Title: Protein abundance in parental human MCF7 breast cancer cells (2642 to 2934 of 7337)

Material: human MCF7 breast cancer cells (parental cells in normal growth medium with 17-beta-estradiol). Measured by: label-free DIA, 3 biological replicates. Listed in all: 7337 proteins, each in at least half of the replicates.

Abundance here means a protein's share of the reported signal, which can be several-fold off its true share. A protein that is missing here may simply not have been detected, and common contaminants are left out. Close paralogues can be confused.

GLB1 (Beta-galactosidase): 43 ppm; TNPO3 (Transportin-3): 43 ppm; AP1M1 (AP-1 complex subunit mu-1): 43 ppm; DHFR (Dihydrofolate reductase): 43 ppm; HNRNPLL (Heterogeneous nuclear ribonucleoprotein L-like): 43 ppm; ZNF593 (Zinc finger protein 593): 43 ppm; AAGAB (Alpha- and gamma-adaptin-binding protein p34): 43 ppm; SRPK1 (SRSF protein kinase 1): 43 ppm; PTGR2 (Prostaglandin reductase 2): 43 ppm; PLCH2 (1-phosphatidylinositol 4,5-bisphosphate phosphodiesterase eta-2): 43 ppm; KYAT3 (Kynurenine--oxoglutarate transaminase 3): 43 ppm; BABAM2 (BRISC and BRCA1-A complex member 2): 43 ppm; ARL6IP4 (ADP-ribosylation factor-like protein 6-interacting protein 4): 42 ppm; AP2A2 (AP-2 complex subunit alpha-2): 42 ppm; CDC23 (Cell division cycle protein 23 homolog): 42 ppm; NUBP1 (Cytosolic Fe-S cluster assembly factor NUBP1): 42 ppm; UTP3 (Something about silencing protein 10): 42 ppm; ACSF3 (Malonate--CoA ligase ACSF3, mitochondrial): 42 ppm; IRF2BPL (Probable E3 ubiquitin-protein ligase IRF2BPL): 42 ppm; SLK (STE20-like serine/threonine-protein kinase): 42 ppm; DPP9 (Dipeptidyl peptidase 9): 42 ppm; STAM (Signal transducing adapter molecule 1): 42 ppm; COPG2 (Coatomer subunit gamma-2): 42 ppm; GBF1 (Golgi-specific brefeldin A-resistance guanine nucleotide exchange factor 1): 42 ppm; DNAAF10 (Dynein axonemal assembly factor 10): 42 ppm; SMYD5 (Protein-lysine N-trimethyltransferase SMYD5): 42 ppm; GADD45GIP1 (Large ribosomal subunit protein mL64): 42 ppm; XPO4 (Exportin-4): 42 ppm; HTATSF1 (17S U2 SnRNP complex component HTATSF1): 42 ppm; RNASEH2A (Ribonuclease H2 subunit A): 42 ppm.
LEO1 (RNA polymerase-associated protein LEO1): 42 ppm; GSK3A (Glycogen synthase kinase-3 alpha): 42 ppm; RIMOC1 (RAB7A-interacting MON1-CCZ1 complex subunit 1): 42 ppm; PPM1B (Protein phosphatase 1B): 42 ppm; SAAL1 (Protein SAAL1): 42 ppm; ARFIP2 (Arfaptin-2): 42 ppm; TPRKB (EKC/KEOPS complex subunit TPRKB): 42 ppm; ISCA2 (Iron-sulfur cluster assembly 2 homolog, mitochondrial): 42 ppm; CKS1B (Cyclin-dependent kinases regulatory subunit 1): 42 ppm; YTHDF3 (YTH domain-containing family protein 3): 42 ppm; TRMT5 (tRNA (guanine(37)-N(1))-methyltransferase): 42 ppm; SEC61A1 (Protein transport protein Sec61 subunit alpha isoform 1): 42 ppm; PITPNA (Phosphatidylinositol transfer protein alpha isoform): 42 ppm; OSBPL9 (Oxysterol-binding protein-related protein 9): 42 ppm; ATPAF1 (ATP synthase mitochondrial F1 complex assembly factor 1): 42 ppm; NDUFB7 (NADH dehydrogenase [ubiquinone] 1 beta subcomplex subunit 7): 42 ppm; POLR2K (DNA-directed RNA polymerases I, II, and III subunit RPABC4): 42 ppm; PPP4R2 (Serine/threonine-protein phosphatase 4 regulatory subunit 2): 42 ppm; FNTA (Protein farnesyltransferase/geranylgeranyltransferase type-1 subunit alpha): 42 ppm; POLE4 (DNA polymerase epsilon subunit 4): 42 ppm; UBAP2 (Ubiquitin-associated protein 2): 42 ppm; TXNL4A (Thioredoxin-like protein 4A): 42 ppm; ACY1 (Aminoacylase-1): 41 ppm; PRIM2 (DNA primase large subunit): 41 ppm; USP13 (Ubiquitin carboxyl-terminal hydrolase 13): 41 ppm; WDR36 (WD repeat-containing protein 36): 41 ppm; SUSD2 (Sushi domain-containing protein 2): 41 ppm; NIPSNAP3A (Protein NipSnap homolog 3A): 41 ppm; TMEM126A (Transmembrane protein 126A): 41 ppm; VPS18 (Vacuolar protein sorting-associated protein 18 homolog): 41 ppm.
GPAA1 (GPI-anchor transamidase component GPAA1): 41 ppm; NOC4L (Nucleolar complex protein 4 homolog): 41 ppm; MTCH1 (Mitochondrial carrier homolog 1): 41 ppm; ARAP1 (Arf-GAP with Rho-GAP domain, ANK repeat and PH domain-containing protein 1): 41 ppm; PPP6R1 (Serine/threonine-protein phosphatase 6 regulatory subunit 1): 41 ppm; CCDC97 (Coiled-coil domain-containing protein 97): 41 ppm; CYP51A1 (Lanosterol 14-alpha demethylase): 41 ppm; ZMYM2 (Zinc finger MYM-type protein 2): 41 ppm; TSPAN13 (Tetraspanin-13): 41 ppm; NOSIP (Nitric oxide synthase-interacting protein): 41 ppm; LEMD3 (Inner nuclear membrane protein Man1): 41 ppm; DNAJC13 (DnaJ homolog subfamily C member 13): 41 ppm; YARS2 (Tyrosine--tRNA ligase, mitochondrial): 41 ppm; PLD3 (5'-3' exonuclease PLD3): 41 ppm; EMD (Emerin): 41 ppm; OTUD6B (Deubiquitinase OTUD6B): 41 ppm; IQGAP3 (Ras GTPase-activating-like protein IQGAP3): 41 ppm; STAG1 (Cohesin subunit SA-1): 41 ppm; TBC1D2B (TBC1 domain family member 2B): 41 ppm; ARMC1 (Armadillo repeat-containing protein 1): 41 ppm; MRPS21 (Small ribosomal subunit protein bS21m): 41 ppm; PIH1D1 (PIH1 domain-containing protein 1): 41 ppm; NRBP1 (Nuclear receptor-binding protein): 41 ppm; P4HA2 (Prolyl 4-hydroxylase subunit alpha-2): 41 ppm; PRMT3 (Protein arginine N-methyltransferase 3): 41 ppm; TRIM11 (E3 ubiquitin-protein ligase TRIM11): 41 ppm; TRIP12 (E3 ubiquitin-protein ligase TRIP12): 41 ppm; PUDP (Pseudouridine-5'-phosphatase): 41 ppm; BPTF (Nucleosome-remodeling factor subunit BPTF): 41 ppm; CGGBP1 (CGG triplet repeat-binding protein 1): 41 ppm.
KIF22 (Kinesin-like protein KIF22): 41 ppm; SNAP23 (Synaptosomal-associated protein 23): 41 ppm; TPP1 (Tripeptidyl-peptidase 1): 40 ppm; ZMYND8 (MYND-type zinc finger-containing chromatin reader ZMYND8): 40 ppm; RCL1 (RNA 3'-terminal phosphate cyclase-like protein): 40 ppm; MFAP1 (Microfibrillar-associated protein 1): 40 ppm; SHPK (Sedoheptulokinase): 40 ppm; BOP1 (Ribosome biogenesis protein BOP1): 40 ppm; DPP8 (Dipeptidyl peptidase 8): 40 ppm; GOSR2 (Golgi SNAP receptor complex member 2): 40 ppm; NCAPD3 (Condensin-2 complex subunit D3): 40 ppm; LYRM7 (Complex III assembly factor LYRM7): 40 ppm; BRK1 (Protein BRICK1): 40 ppm; UAP1 (UDP-N-acetylhexosamine pyrophosphorylase): 40 ppm; TELO2 (Telomere length regulation protein TEL2 homolog): 40 ppm; PPIE (Peptidyl-prolyl cis-trans isomerase E): 40 ppm; TBC1D15 (TBC1 domain family member 15): 40 ppm; CDK2 (Cyclin-dependent kinase 2): 40 ppm; POLR2B (DNA-directed RNA polymerase II subunit RPB2): 40 ppm; TOR1A (Torsin-1A): 40 ppm; XPNPEP1 (Xaa-Pro aminopeptidase 1): 40 ppm; DAD1 (Dolichyl-diphosphooligosaccharide--protein glycosyltransferase subunit DAD1): 40 ppm; COX6A1 (Cytochrome c oxidase subunit 6A1, mitochondrial): 40 ppm; KNTC1 (Kinetochore-associated protein 1): 40 ppm; TRIM26 (Tripartite motif-containing protein 26): 40 ppm; VAV2 (Guanine nucleotide exchange factor VAV2): 40 ppm; BANP (Protein BANP): 40 ppm; TMEM109 (Voltage-gated monoatomic cation channel TMEM109): 40 ppm; GNG5 (Guanine nucleotide-binding protein G(I)/G(S)/G(O) subunit gamma-5): 40 ppm; GFM2 (Ribosome-releasing factor 2, mitochondrial): 40 ppm.
CCDC43 (Coiled-coil domain-containing protein 43): 40 ppm; SMARCC1 (SWI/SNF complex subunit SMARCC1): 40 ppm; LLGL2 (LLGL scribble cell polarity complex component 2): 40 ppm; GNA11 (Guanine nucleotide-binding protein subunit alpha-11): 40 ppm; EMC7 (Endoplasmic reticulum membrane protein complex subunit 7): 40 ppm; CRELD2 (Protein disulfide isomerase CRELD2): 40 ppm; CAP2 (Adenylyl cyclase-associated protein 2): 40 ppm; PLEKHF2 (Pleckstrin homology domain-containing family F member 2): 40 ppm; EML4 (Echinoderm microtubule-associated protein-like 4): 40 ppm; NFS1 (Cysteine desulfurase): 40 ppm; EXOC2 (Exocyst complex component 2): 39 ppm; ACTR1B (Beta-centractin): 39 ppm; UQCR10 (Cytochrome b-c1 complex subunit 9): 39 ppm; CD276 (CD276 antigen): 39 ppm; GUSB (Beta-glucuronidase): 39 ppm; MON2 (Protein MON2 homolog): 39 ppm; NADK2 (NAD kinase 2, mitochondrial): 39 ppm; SUPV3L1 (ATP-dependent RNA helicase SUPV3L1, mitochondrial): 39 ppm; MRPL55 (Large ribosomal subunit protein mL55): 39 ppm; POLR1B (DNA-directed RNA polymerase I subunit RPA2): 39 ppm; NFYB (Nuclear transcription factor Y subunit beta): 39 ppm; DYNLL2 (Dynein light chain 2, cytoplasmic): 39 ppm; XAB2 (Pre-mRNA-splicing factor SYF1): 39 ppm; SMCHD1 (Structural maintenance of chromosomes flexible hinge domain-containing protein 1): 39 ppm; DCTN5 (Dynactin subunit 5): 39 ppm; YJU2 (Splicing factor YJU2): 39 ppm; SPAG7 (Sperm-associated antigen 7): 39 ppm; ELP1 (Elongator complex protein 1): 39 ppm; SNAPIN (SNARE-associated protein Snapin): 39 ppm; BPHL (Serine hydrolase BPHL): 39 ppm.
WASL (Actin nucleation-promoting factor WASL): 39 ppm; MAGT1 (Dolichyl-diphosphooligosaccharide--protein glycosyltransferase subunit MAGT1): 39 ppm; PAF1 (RNA polymerase II-associated factor 1 homolog): 39 ppm; TMSB10 (Thymosin beta-10): 39 ppm; CPOX (Oxygen-dependent coproporphyrinogen-III oxidase, mitochondrial): 39 ppm; TBL2 (Transducin beta-like protein 2): 39 ppm; RPAP3 (RNA polymerase II-associated protein 3): 39 ppm; AGO2 (Protein argonaute-2): 39 ppm; FLOT2 (Flotillin-2): 39 ppm; TP53RK (EKC/KEOPS complex subunit TP53RK): 39 ppm; UBE3A (Ubiquitin-protein ligase E3A): 39 ppm; UTP20 (Small subunit processome component 20 homolog): 39 ppm; DCK (Deoxycytidine kinase): 39 ppm; COX6B1 (Cytochrome c oxidase subunit 6B1): 39 ppm; MMGT1 (ER membrane protein complex subunit 5): 39 ppm; OTUD7B (OTU domain-containing protein 7B): 39 ppm; MTA1 (Metastasis-associated protein MTA1): 39 ppm; SDHAF2 (Succinate dehydrogenase assembly factor 2, mitochondrial): 39 ppm; RPP40 (Ribonuclease P protein subunit p40): 39 ppm; LPP (Lipoma-preferred partner): 39 ppm; CLGN (Calmegin): 38 ppm; WDR55 (WD repeat-containing protein 55): 38 ppm; GRHL2 (Grainyhead-like protein 2 homolog): 38 ppm; MRPS30 (Large ribosomal subunit protein mL65): 38 ppm; CDC42EP4 (Cdc42 effector protein 4): 38 ppm; SPC25 (Kinetochore protein Spc25): 38 ppm; C8orf82 (UPF0598 protein C8orf82): 38 ppm; WDR75 (WD repeat-containing protein 75): 38 ppm; RNF20 (E3 ubiquitin-protein ligase BRE1A): 38 ppm; JAGN1 (Protein jagunal homolog 1): 38 ppm.
GNAQ (Guanine nucleotide-binding protein G(q) subunit alpha): 38 ppm; ABRAXAS2 (BRISC complex subunit Abraxas 2): 38 ppm; GPATCH4 (G patch domain-containing protein 4): 38 ppm; HSD17B8 ((3R)-3-hydroxyacyl-CoA dehydrogenase): 38 ppm; ACSL3 (Fatty acid CoA ligase Acsl3): 38 ppm; RNF40 (E3 ubiquitin-protein ligase BRE1B): 38 ppm; GNAI2 (Guanine nucleotide-binding protein G(i) subunit alpha-2): 38 ppm; MAPK9 (Mitogen-activated protein kinase 9): 38 ppm; DICER1 (Endoribonuclease Dicer): 38 ppm; WASF2 (Actin-binding protein WASF2): 38 ppm; NCBP3 (Nuclear cap-binding protein subunit 3): 38 ppm; PHF14 (PHD finger protein 14): 38 ppm; SNF8 (Vacuolar-sorting protein SNF8): 38 ppm; DIP2A (Disco-interacting protein 2 homolog A): 38 ppm; SH3GLB2 (Endophilin-B2): 38 ppm; EEA1 (Early endosome antigen 1): 38 ppm; IGF2R (Cation-independent mannose-6-phosphate receptor): 38 ppm; TXNRD2 (Thioredoxin reductase 2, mitochondrial): 38 ppm; TRAPPC5 (Trafficking protein particle complex subunit 5): 38 ppm; TMEM167A (Protein kish-A): 38 ppm; GNS (N-acetylglucosamine-6-sulfatase): 38 ppm; ALAD (Delta-aminolevulinic acid dehydratase): 38 ppm; TMEM87A (Transmembrane protein 87A): 38 ppm; SEC24D (Protein transport protein Sec24D): 38 ppm; QSOX2 (Sulfhydryl oxidase 2): 38 ppm; DYNLT1 (Dynein light chain Tctex-type 1): 38 ppm; EFHD2 (EF-hand domain-containing protein D2): 38 ppm; NADSYN1 (Glutamine-dependent NAD(+) synthetase): 38 ppm; ARID4B (AT-rich interactive domain-containing protein 4B): 38 ppm; RAB8A (Ras-related protein Rab-8A): 38 ppm.
BCKDHA (2-oxoisovalerate dehydrogenase subunit alpha, mitochondrial): 38 ppm; GET4 (Golgi to ER traffic protein 4 homolog): 38 ppm; UNC13D (Protein unc-13 homolog D): 38 ppm; CALB2 (Calretinin): 37 ppm; HLTF (Helicase-like transcription factor): 37 ppm; CALCOCO2 (Calcium-binding and coiled-coil domain-containing protein 2): 37 ppm; CHMP1B (Charged multivesicular body protein 1b): 37 ppm; NAE1 (NEDD8-activating enzyme E1 regulatory subunit): 37 ppm; TIMM17B (Mitochondrial import inner membrane translocase subunit Tim17-B): 37 ppm; METTL2B (tRNA N(3)-cytidine methyltransferase METTL2B): 37 ppm; NDUFC2 (NADH dehydrogenase [ubiquinone] 1 subunit C2): 37 ppm; SNRNP27 (U4/U6.U5 small nuclear ribonucleoprotein 27 kDa protein): 37 ppm; CNBP (CCHC-type zinc finger nucleic acid binding protein): 37 ppm; THOC5 (THO complex subunit 5): 37 ppm; CDC16 (Cell division cycle protein 16 homolog): 37 ppm; STAM2 (Signal transducing adapter molecule 2): 37 ppm; STRN3 (Striatin-3): 37 ppm; SLC25A22 (Mitochondrial glutamate carrier 1): 37 ppm; ADPGK (ADP-dependent glucokinase): 37 ppm; PPWD1 (Peptidylprolyl isomerase domain and WD repeat-containing protein 1): 37 ppm; TMBIM6 (Bax inhibitor 1): 37 ppm; UBE2Q1 (Ubiquitin-conjugating enzyme E2 Q1): 37 ppm; RAB13 (Ras-related protein Rab-13): 37 ppm; PTEN (Phosphatidylinositol 3,4,5-trisphosphate 3-phosphatase and dual-specificity protein phosphatase PTEN): 37 ppm; NAGA (Alpha-N-acetylgalactosaminidase): 37 ppm; GATD1 (Glutamine amidotransferase-like class 1 domain-containing protein 1): 37 ppm; COG6 (Conserved oligomeric Golgi complex subunit 6): 37 ppm; SYMPK (Symplekin): 37 ppm; SPAG9 (C-Jun-amino-terminal kinase-interacting protein 4): 37 ppm; POLR3C (DNA-directed RNA polymerase III subunit RPC3): 37 ppm.
ASMTL (Probable bifunctional dTTP/UTP pyrophosphatase/methyltransferase protein): 37 ppm; DNAJC3 (DnaJ homolog subfamily C member 3): 37 ppm; NECTIN2 (Nectin-2): 37 ppm; ASH2L (Set1/Ash2 histone methyltransferase complex subunit ASH2): 37 ppm; SCAF4 (SR-related and CTD-associated factor 4): 37 ppm; PTK2 (Focal adhesion kinase 1): 37 ppm; SEC24B (Protein transport protein Sec24B): 37 ppm; CBR3 (Carbonyl reductase [NADPH] 3): 37 ppm; NSUN5 (28S rRNA (cytosine-C(5))-methyltransferase): 37 ppm; CTR9 (RNA polymerase-associated protein CTR9 homolog): 37 ppm; RSRC2 (Arginine/serine-rich coiled-coil protein 2): 37 ppm; SPAG5 (Sperm-associated antigen 5): 37 ppm; POGZ (Pogo transposable element with ZNF domain): 37 ppm; POLA2 (DNA polymerase alpha subunit B): 37 ppm; COMMD3 (COMM domain-containing protein 3): 37 ppm; TM9SF4 (Transmembrane 9 superfamily member 4): 37 ppm; YTHDF1 (YTH domain-containing family protein 1): 37 ppm; ZNF428 (Zinc finger protein 428): 37 ppm; SENP3 (Sentrin-specific protease 3): 37 ppm; TBL1XR1 (F-box-like/WD repeat-containing protein TBL1XR1): 37 ppm; CLP1 (Polyribonucleotide 5'-hydroxyl-kinase Clp1): 37 ppm; RNASEH2C (Ribonuclease H2 subunit C): 36 ppm; CDC42BPB (Serine/threonine-protein kinase MRCK beta): 36 ppm; ACADSB (Short/branched chain specific acyl-CoA dehydrogenase, mitochondrial): 36 ppm; OXSM (3-oxoacyl-[acyl-carrier-protein] synthase, mitochondrial): 36 ppm; USP24 (Ubiquitin carboxyl-terminal hydrolase 24): 36 ppm; WDR11 (WD repeat-containing protein 11): 36 ppm; DNAJB12 (DnaJ homolog subfamily B member 12): 36 ppm; POLR2I (DNA-directed RNA polymerase II subunit RPB9): 36 ppm; PPP1R9B (Neurabin-2): 36 ppm.
PDXP (Chronophin): 36 ppm; POLR3F (DNA-directed RNA polymerase III subunit RPC6): 36 ppm; ZC3HC1 (Zinc finger C3HC-type protein 1): 36 ppm; PIGK (GPI-anchor transamidase): 36 ppm; TES (Testin): 36 ppm; ZNRD2 (Protein ZNRD2): 36 ppm; GABPA (GA-binding protein alpha chain): 36 ppm; DCAF1 (DDB1- and CUL4-associated factor 1): 36 ppm; CDK5RAP3 (CDK5 regulatory subunit-associated protein 3): 36 ppm; PACS1 (Phosphofurin acidic cluster sorting protein 1): 36 ppm; UTP15 (U3 small nucleolar RNA-associated protein 15 homolog): 36 ppm; MDC1 (Mediator of DNA damage checkpoint protein 1): 36 ppm; PNKP (Bifunctional polynucleotide phosphatase/kinase): 36 ppm; NUP188 (Nucleoporin NUP188): 36 ppm; MECR (Enoyl-[acyl-carrier-protein] reductase, mitochondrial): 36 ppm; SHC1 (SHC-transforming protein 1): 36 ppm; MED13 (Mediator of RNA polymerase II transcription subunit 13): 36 ppm; NOL7 (U3 small nucleolar RNA-associated protein NOL7): 36 ppm; LRWD1 (Leucine-rich repeat and WD repeat-containing protein 1): 36 ppm; VPS53 (Vacuolar protein sorting-associated protein 53 homolog): 36 ppm; MORC2 (ATPase MORC2): 36 ppm; ANKRD50 (Ankyrin repeat domain-containing protein 50): 36 ppm; METTL2A (tRNA N(3)-cytidine methyltransferase METTL2A): 36 ppm.